== CHLRE_06g255400v5 Uncharacterized protein, Chlamydomonas reinhardtii ==

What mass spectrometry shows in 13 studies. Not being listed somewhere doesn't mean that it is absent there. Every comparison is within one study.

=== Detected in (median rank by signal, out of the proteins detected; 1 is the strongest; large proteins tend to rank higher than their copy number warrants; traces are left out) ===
* cultured cells: rank 1500 of 2900 (12 studies, middle half 1200 to 1700)

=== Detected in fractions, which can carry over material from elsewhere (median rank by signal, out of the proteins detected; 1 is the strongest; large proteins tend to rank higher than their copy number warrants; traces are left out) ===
* cultured cells, nucleus: rank 88 of 460 (1 study)

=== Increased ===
* Chlamydomonas reinhardtii cells grown photoautotrophically in TP medium (strains CC-124, CC-125 and CC-4375 IFT46::YFP); high light for 24 h vs normal light: 1.5× (n=12)